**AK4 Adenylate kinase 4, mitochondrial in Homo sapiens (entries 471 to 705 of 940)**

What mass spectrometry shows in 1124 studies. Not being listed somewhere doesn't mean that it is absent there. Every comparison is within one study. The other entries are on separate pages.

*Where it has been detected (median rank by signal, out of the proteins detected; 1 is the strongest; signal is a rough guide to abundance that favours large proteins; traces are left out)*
- HAP1 cells [no. 2500 of 7100 (10 studies, middle half 2100 to 3500)]
- LN-18 cells [no. 1400 of 2300 (1 study)]
- monocyte-derived macrophages [no. 2300 of 5700 (7 studies, 980 to 2800)]
- monocytes (Homo sapiens with Zika virus) [no. 1600 of 2800 (1 study)]
- AMO-1 cells [no. 2200 of 5300 (1 study)]
- Jurkat cells [no. 2400 of 6500 (4 studies, 1700 to 4500)]
- SiHa cells (Homo sapiens with Human papillomavirus type 16) [no. 1900 of 3900 (1 study)]
- kidney endothelial cells [no. 2800 of 8500 (1 study)]
- lymphoblastoid cells [no. 1800 of 3600 (2 studies, 1700 to 1900)]
- iPSC-derived midbrain progenitor cells [no. 2500 of 6700 (1 study)]
- pancreatic stellate cells [no. 1600 of 2800 (2 studies, 790 to 2400)]
- Burkitt lymphoma tumor [no. 2100 of 4900 (1 study)]
- induced regulatory T cells [no. 1800 of 3500 (1 study)]
- cancer cell lines [no. 2600 of 6900 (2 studies, 1300 to 3900)]
- Flp-In 293 cells [no. 2700 of 7700 (1 study)]
- aortic valve [no. 1900 of 3800 (1 study)]
- DAOY cells [no. 2400 of 5900 (2 studies, 2300 to 2500)]
- CD8+ CAR-T cells [no. 2500 of 6400 (1 study)]
- mitral valve [no. 1700 of 3000 (1 study)]
- urothelial tumoroids [no. 1900 of 3800 (1 study)]
- adrenal gland [no. 2600 of 6900 (2 studies, 2200 to 3000)]
- A1847 cells [no. 2100 of 4400 (1 study)]
- umbilical vein endothelial cells [no. 2400 of 5900 (3 studies, 1700 to 2700)]
- gingival fibroblasts (Homo sapiens with Human alphaherpesvirus 1) [no. 2300 of 5200 (1 study)]
- dorsolateral prefrontal cortex [no. 1700 of 2800 (1 study)]
- MM.1S cells [no. 2400 of 5900 (7 studies, 1700 to 4700)]
- retinal pigment epithelium [no. 2700 of 7100 (1 study)]
- H1688 cells [no. 1500 of 2200 (1 study)]
- thyroid gland [no. 2000 of 4100 (2 studies, 1400 to 2700)]
- KARPAS-45 cells [no. 1800 of 3400 (1 study)]
- C1R cells [no. 1500 of 2200 (1 study)]
- PL45 cells [no. 1600 of 2500 (1 study)]
- HFFF-TERT fibroblasts (Homo sapiens with Human betaherpesvirus 5) [no. 2800 of 7800 (1 study)]
- OCI-AML3 cells [no. 2100 of 4300 (3 studies, 1700 to 4100)]
- HGEK-16 gingival keratinocytes (Homo sapiens with Aggregatibacter actinomycetemcomitans) [no. 1800 of 3300 (1 study)]
- P12-ICHIKAWA cells [no. 1900 of 3300 (1 study)]
- HL-60 cells [no. 2400 of 5500 (4 studies, 1400 to 3400)]
- HEL cells [no. 2400 of 5500 (1 study)]
- cultured cancer cells [no. 3000 of 8300 (1 study)]
- SK-N-SH cells (Homo sapiens with Severe acute respiratory syndrome coronavirus 2) [no. 2200 of 4600 (1 study)]
- DLD-1 cells [no. 2500 of 5600 (6 studies, 1400 to 3800)]
- Ishikawa cells [no. 2400 of 5400 (2 studies, 1000 to 3800)]
- OVCAR-8 cells [no. 2600 of 6300 (2 studies, 2100 to 3200)]
- SIG-M5 cells [no. 2500 of 5800 (1 study)]
- SH-SY5Y cells [no. 2900 of 7500 (10 studies, middle half 2500 to 3300)]
- peripheral blood AML blasts [no. 2500 of 5500 (1 study)]
- pancreas [no. 2700 of 6300 (2 studies, 1200 to 4100)]
- HT-29 cells [no. 2900 of 7500 (5 studies, 1800 to 3400)]
- brain microvascular endothelial cells [no. 2700 of 6500 (2 studies, 450 to 5000)]
- MDA-MB-415 cells [no. 2100 of 4000 (1 study)]
- carotid atherosclerotic plaque [no. 2300 of 4400 (1 study)]
- Ewing sarcoma xenograft tumors (Homo sapiens with Mus musculus) [no. 2500 of 5600 (1 study)]
- PeTa cells [no. 2100 of 3700 (1 study)]
- AML cells [no. 2700 of 6300 (2 studies, 1500 to 3900)]
- DKFZ-BT66 cells [no. 2600 of 5700 (1 study)]
- cultured breast cell line [no. 2900 of 6900 (1 study)]
- brain organoids (Homo sapiens with Oropouche virus) [no. 2500 of 5200 (1 study)]
- PC-3 and PC-3M cells [no. 1800 of 2600 (1 study)]
- iris [no. 1800 of 2800 (1 study)]
- cancer-associated fibroblasts [no. 2900 of 6700 (2 studies, 2200 to 3600)]
- HEK293 Flp-In cells [no. 3200 of 8400 (1 study)]
- skin fibroblasts [no. 2300 of 4400 (3 studies, 1300 to 2500)]
- neural stem cells [no. 3200 of 8400 (2 studies, 1800 to 4700)]
- glioblastoma stem cells [no. 2100 of 3400 (1 study)]
- HPNE cells [no. 2500 of 4900 (1 study)]
- MOLT-16 cells [no. 2100 of 3400 (1 study)]
- Mast97 cells [no. 3300 of 8700 (1 study)]
- monocyte-derived mature dendritic cells (Homo sapiens with Human alphaherpesvirus 2) [no. 2200 of 3900 (1 study)]
- SW48 cells [no. 2100 of 3400 (1 study)]
- mature monocyte-derived dendritic cells (Homo sapiens with human herpesvirus 2) [no. 2200 of 3800 (1 study)]
- imBMEP-A cells [no. 2100 of 3500 (1 study)]
- CD34+ hematopoietic stem/progenitor cells [no. 3000 of 7000 (1 study)]
- fibroblasts [no. 2400 of 4700 (5 studies, 1600 to 3800)]
- A549 cells (Homo sapiens with Severe acute respiratory syndrome coronavirus 2) [no. 2300 of 4100 (2 studies, 1700 to 2900)]
- MOLM-13 cells [no. 2700 of 5800 (3 studies, 1300 to 2800)]
- monocyte-derived mature dendritic cells [no. 2300 of 3900 (1 study)]
- A549 cells (Homo sapiens with Human adenovirus C serotype 5) [no. 2700 of 5600 (1 study)]
- double-positive cells [no. 2800 of 5800 (1 study)]
- neurons [no. 2800 of 5800 (1 study)]
- trophoblast stem cells [no. 2700 of 5200 (2 studies, 1700 to 3600)]
- hCMEC/D3 cells [no. 2100 of 3200 (1 study)]
- adipose-derived stem cells [no. 2100 of 3100 (1 study)]
- cytotrophoblast progenitor cells [no. 2000 of 2900 (1 study)]
- WPMY-1 cells [no. 2100 of 3100 (1 study)]
- GSC456 glioblastoma stem cells [no. 3100 of 7000 (1 study)]
- teratoma [no. 2200 of 3400 (1 study)]
- SK-N-BE(2)-C cells [no. 2600 of 4700 (1 study)]
- U1 cells (Homo sapiens with Human immunodeficiency virus 1) [no. 3000 of 6400 (1 study)]
- glioma stem cells [no. 3500 of 8500 (2 studies, 2000 to 5000)]
- peripheral blood leukemia cells [no. 2800 of 5600 (3 studies, 2700 to 3400)]
- bone marrow mesenchymal stem cells [no. 2400 of 4000 (1 study)]
- lung microvascular endothelial cells [no. 2600 of 4600 (1 study)]
- SK-N-BE(2) cells (Homo sapiens with Human alphaherpesvirus 3) [no. 2900 of 5600 (1 study)]
- patient-derived tumoroids [no. 3100 of 6600 (1 study)]
- iPSC-derived macrophages [no. 2800 of 5300 (3 studies, 2300 to 4000)]
- mature monocyte-derived dendritic cells [no. 2400 of 3800 (1 study)]
- RC-K8 cells [no. 3400 of 7800 (1 study)]
- leukemic stem/progenitor cells [no. 3400 of 7800 (1 study)]
- MD55A3 cells [no. 3400 of 7700 (1 study)]
- A549 cells (Homo sapiens with Influenza B virus) [no. 2900 of 5300 (1 study)]
- bile duct [no. 2700 of 4600 (1 study)]
- urinary bladder [no. 2700 of 4600 (1 study)]
- mesenchymal stem cells [no. 2300 of 3300 (3 studies, 1700 to 2700)]
- SD-1 cells [no. 3000 of 5700 (1 study)]
- mammary epithelial and breast cancer cell lines [no. 2600 of 4300 (1 study)]
- LM3 cells [no. 2900 of 5300 (1 study)]
- sperm [no. 3300 of 6800 (2 studies, 2500 to 4100)]
- RD cells [no. 3500 of 7700 (2 studies, 3000 to 4100)]
- SK-N-BE(2) cells [no. 3200 of 6600 (2 studies, 2500 to 4000)]
- aortic endothelial cells [no. 3700 of 8600 (1 study)]
- metastatic pancreatic ductal adenocarcinoma tumor [no. 3400 of 7000 (1 study)]
- A549-hACE2 cells [no. 3300 of 6700 (1 study)]
- monocyte-derived mature dendritic cells (Homo sapiens with Human alphaherpesvirus 1) [no. 2500 of 3900 (1 study)]
- THP-1 cells (Homo sapiens with Semliki Forest virus) [no. 2900 of 4900 (1 study)]
- pelvis [no. 3000 of 5400 (1 study)]
- embryoid bodies [no. 3500 of 7200 (1 study)]
- giant cell tumor of bone cells [no. 3400 of 7000 (1 study)]
- C-28/I2 cells [no. 2600 of 3800 (1 study)]
- fibroblasts (Homo sapiens with human cytomegalovirus) [no. 3400 of 6600 (1 study)]
- MDA-MB-231-LM2 cells [no. 3100 of 5600 (1 study)]
- cardiac organoids [no. 3100 of 5200 (2 studies, 2700 to 3400)]
- Capan-2 cells [no. 3000 of 4900 (1 study)]
- A549-hACE2 cells (Homo sapiens with Severe acute respiratory syndrome coronavirus 2) [no. 3500 of 6700 (1 study)]
- NCI-H1568 cells [no. 3600 of 7200 (1 study)]
- Panc 10.05 cells [no. 3200 of 5500 (1 study)]
- PLB-985 cells [no. 3300 of 5900 (1 study)]
- nasal epithelium ALI culture (Homo sapiens with Severe acute respiratory syndrome coronavirus 2) [no. 2800 of 4300 (1 study)]
- lung tumor [no. 3000 of 4700 (5 studies, 1700 to 4000)]
- osteoblasts [no. 3700 of 7100 (1 study)]
- foreskin fibroblasts [no. 3200 of 5100 (2 studies, 2000 to 4300)]
- nasal epithelium ALI culture [no. 2900 of 4300 (1 study)]
- HFFF-TERT fibroblasts (Homo sapiens with human cytomegalovirus) [no. 3800 of 7300 (1 study)]
- MAST109 cells [no. 4200 of 8700 (1 study)]
- iPSC-derived endothelial cells [no. 3700 of 6700 (1 study)]
- A2780 cells [no. 3900 of 7600 (2 studies, 3400 to 4500)]
- U937 cells [no. 3500 of 5800 (5 studies, 2500 to 3500)]
- fibroblasts (Homo sapiens with Human betaherpesvirus 5) [no. 3800 of 6900 (1 study)]
- brain endothelial cells [no. 4200 of 8500 (1 study)]
- D283 Med cells [no. 4500 of 9600 (1 study)]
- ML-2 cells [no. 3500 of 5800 (1 study)]
- BE(2)-C cells [no. 4000 of 7400 (1 study)]
- KBM-7 cells [no. 4100 of 7500 (1 study)]
- HUVEC [no. 4100 of 7500 (4 studies, 3100 to 5000)]
- coronary artery endothelial cells [no. 3300 of 4700 (3 studies, 950 to 3300)]
- A673 cells [no. 3800 of 6300 (1 study)]
- Panc-1 cells [no. 4100 of 7200 (4 studies, 3100 to 5800)]
- skull [no. 3500 of 5100 (1 study)]
- aortic smooth muscle cells [no. 3500 of 5300 (1 study)]
- AML blasts [no. 3500 of 5000 (1 study)]
- WM239A cells [no. 4200 of 7200 (1 study)]
- KM12L4a cells [no. 3700 of 5600 (1 study)]
- K029A cells [no. 4000 of 6300 (1 study)]
- vertebra [no. 3800 of 5700 (1 study)]
- EOL-1 cells [no. 3800 of 5900 (1 study)]
- HFFF2 cells (Homo sapiens with Human betaherpesvirus 5) [no. 4200 of 6800 (1 study)]
- RS4;11 cells [no. 3900 of 5800 (1 study)]
- MEL202 R625G-DEG cells [no. 4500 of 7900 (1 study)]
- OCI-Ly1 cells [no. 4700 of 7900 (1 study)]
- mesangial cells [no. 4500 of 6800 (1 study)]
- OV81.2 cells [no. 4600 of 7200 (1 study)]
- SK-MEL-2 cells [no. 4500 of 6600 (1 study)]
- LM2 cells [no. 5000 of 7400 (1 study)]
- NCI-H929 cells [no. 5600 of 8500 (1 study)]

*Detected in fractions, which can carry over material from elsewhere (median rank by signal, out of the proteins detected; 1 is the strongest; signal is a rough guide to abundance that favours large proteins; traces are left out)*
- K562 cells, mitochondria [no. 84 of 3100 (1 study)]
- kidney tubulointerstitium, extracellular matrix-enriched fraction [no. 98 of 1500 (1 study)]
- induced pluripotent stem cells, mitochondria-enriched membranes [no. 170 of 3300 (1 study)]
- K562 cells, mitochondria soluble fraction [no. 160 of 2200 (1 study)]
- HEK293T cells, mitochondria [no. 210 of 2800 (3 studies, 190 to 350)]
- substantia nigra, synaptosomes [no. 140 of 1100 (1 study)]
- glomerulus, extracellular matrix-enriched fraction [no. 140 of 1100 (1 study)]
- U2OS cells, mitochondria-enriched membranes [no. 270 of 3900 (1 study)]
- HCT116 cells, mitochondria [no. 140 of 1000 (1 study)]
- U2OS cells, mitochondrial membranes [no. 260 of 3600 (1 study)]
- liver, low-speed pellet [no. 300 of 3600 (1 study)]
- NCCIT cells, membranes [no. 290 of 3400 (1 study)]
- cerebral cortex, insoluble fraction [no. 240 of 1200 (1 study)]
- cerebral cortex, sarkosyl-insoluble fraction [no. 300 of 1800 (1 study)]
- MDA-MB-231 cells, mitochondria [no. 320 of 2100 (1 study)]
- HEK293 cells, mitochondria [no. 390 of 2900 (7 studies, 68 to 1600)]
- liver, RIPA-insoluble fraction [no. 290 of 1600 (1 study)]
- PC-3 cells, membranes [no. 500 of 4600 (1 study)]
- spinal cord, synaptoneurosomes [no. 550 of 5500 (1 study)]
- MDS-L cells, nucleus [no. 370 of 2400 (1 study)]
- N/TERT keratinocytes, cell surface [no. 420 of 2800 (1 study)]
- HCT116 cells, nucleus [no. 540 of 4700 (1 study)]
- hippocampus, lysis buffer extract [no. 550 of 4300 (1 study)]
- MDA-MB-231 cells, membranes [no. 600 of 4300 (1 study)]
- HD-MB03 cells, nucleus [no. 440 of 2200 (1 study)]
- T47D cells, mitochondria [no. 430 of 2100 (1 study)]
- brain, sarkosyl-insoluble fraction [no. 480 of 2500 (1 study)]
- DOK cells, migrasomes [no. 490 of 2300 (1 study)]
- retinal pigment epithelium, mitochondria-enriched fraction [no. 670 of 4100 (1 study)]
- P493-6 cells, membranes [no. 540 of 2700 (1 study)]
- kidney tubulointerstitium, cellular fraction [no. 460 of 2000 (1 study)]
- Caco-2 cells, culture medium [no. 470 of 2000 (1 study)]
- HEK293 cells, nucleoplasm [no. 620 of 3400 (1 study)]
- NCI-H358 cells in decellularized lung scaffold, extracellular matrix extract (Homo sapiens with Rattus norvegicus) [no. 600 of 3000 (1 study)]
- U2OS cells, mitochondria [no. 520 of 2100 (1 study)]
- MCF-12F cells, mitochondria [no. 520 of 2100 (1 study)]
- fibroblasts, mitochondria-enriched membranes [no. 640 of 3100 (1 study)]
- glomerulus, cellular fraction [no. 560 of 2300 (1 study)]
- HEK293F cells, microsomes [no. 710 of 3500 (1 study)]
- HEK293F cells, cytoplasm [no. 910 of 5700 (1 study)]
- LAPC-4 cells, extracellular vesicles [no. 950 of 5600 (1 study)]
- MIA PaCa-2 cells, soluble fraction [no. 570 of 2000 (1 study)]
- vascular smooth muscle cells, extracellular vesicles [no. 830 of 3900 (1 study)]
- brain white matter, myelin [no. 920 of 4600 (1 study)]
- angular gyrus, sarkosyl-insoluble fraction [no. 1200 of 7500 (1 study)]
- PC-3 cells, extracellular vesicles [no. 880 of 3600 (1 study)]
- naive pluripotent stem cells, chromatin [no. 1200 of 5600 (1 study)]
- liver, microsomes [no. 1100 of 3800 (1 study)]
- HEK293 cells, soluble fraction [no. 1200 of 4300 (1 study)]
- angular gyrus, Sarkosyl-soluble fraction [no. 1200 of 4000 (1 study)]
- cerebral cortex, synaptoneurosomes [no. 1500 of 5400 (1 study)]
- cerebral cortex, microvessels [no. 1800 of 6100 (1 study)]

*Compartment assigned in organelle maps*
- mitochondrion [U2OS cells, NCI-H1975 cells, NCI-H2009 cells, NCI-H727 cells, Flp-In 293 cells, liver, HEK293 cells, SGBS adipocytes, THP-1 cells, iNeurons, iPSC-CMs, CFBE41o- cells, A549 cells]

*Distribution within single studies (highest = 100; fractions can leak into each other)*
- prostate cancer cell lines 100, upper aerodigestive tract cancer cell lines 73, liver cancer cell lines 61, esophagus cancer cell lines 57, down to biliary tract cancer cell lines 9
- HCC70 cells 100, HCC1954 cells 66, LCC2 cells 64, HCC1937 cells 60, down to HCC1569 cells 31
- HCC1419 cells 100, MDA-MB-157 cells 47, SUM149PT cells 47, T47D cells 46, down to CAL-51 cells 24
- MDA-MB-468 cells 100, HCC2157 cells 92, HCC1937 cells 65, SUM185PE cells 62, down to BT-549 cells 52
- hepatocytes 100, hepatic stellate cells 13, Kupffer cells 3, liver sinusoidal endothelial cells 1
- induced pluripotent stem cells 100, embryoid bodies 33, foreskin fibroblasts 24
- induced pluripotent stem cells 100, RKO cells 46, HT-29 cells 37
- embryonic stem cells 100, embryoid bodies 70, foreskin fibroblasts 45
- embryonic stem cells 100, foreskin fibroblasts 30, embryoid bodies 28
- Caki-2 cells 100, ACHN cells 63, Caki-1 cells 52, ECRF24 cells 17, down to A-498 cells 15
- HCC1937 cells 100, T47D cells 77, MCF7 cells 52, BT-20 cells 46, down to MDA-MB-415 cells 10
- KG-1 cells 100, KG-1a cells 87, HEL92.1.7 cells 69, ME-1 cells 65, down to PL-21 cells 3
- A375 cells 100, SK-MEL-3 cells 85, G-361 cells 62, RPMI-7951 cells 59, down to SK-MEL-1 cells 14
- NALM-6 cells 100, NALL-1 cells 80, TANOUE cells 70, 697 cells 67, down to DND-41 cells 16
- KYSE-270 cells 100, SU.86.86 cells 29, COR-L24 cells 13, TT cells 1
- 2102Ep cells 100, embryonic stem cells 7, foreskin fibroblasts 1
- NUGC cells 100, MKN cells 38
- induced pluripotent stem cells 100, HUVEC 13, iPSC-derived endothelial cells 12
- fractions of trophectoderm stem cells: nanovesicles 100, whole 32, extracellular vesicles 16